**Protein boule (bol), Drosophila melanogaster**

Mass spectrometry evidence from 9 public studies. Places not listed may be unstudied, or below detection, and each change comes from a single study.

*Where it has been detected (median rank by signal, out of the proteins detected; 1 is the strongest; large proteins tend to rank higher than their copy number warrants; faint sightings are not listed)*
- testis — no. 200 of 5700 (1 study)
- flight muscle — no. 1300 of 2200 (1 study)
- head — no. 2100 of 5300 (3 studies, 2100 to 2800)
- prepupa — no. 4700 of 6900 (1 study)

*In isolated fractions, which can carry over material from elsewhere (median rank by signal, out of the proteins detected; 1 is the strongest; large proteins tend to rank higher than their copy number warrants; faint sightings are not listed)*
- brain, mitochondria — no. 520 of 2000 (1 study)

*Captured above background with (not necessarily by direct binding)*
- oligo-dT polyA+ RNA pull-downs from Drosophila S2 cells; UV crosslinked vs non-crosslinked: 11x (n=3)
- oligo-dT polyA+ RNA pull-downs from Drosophila S2 cells; formaldehyde crosslinked vs non-crosslinked: 8.1x (n=3)

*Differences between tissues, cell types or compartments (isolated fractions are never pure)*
- Drosophila melanogaster; jump muscle vs flight muscle: 2.5x higher (n=2)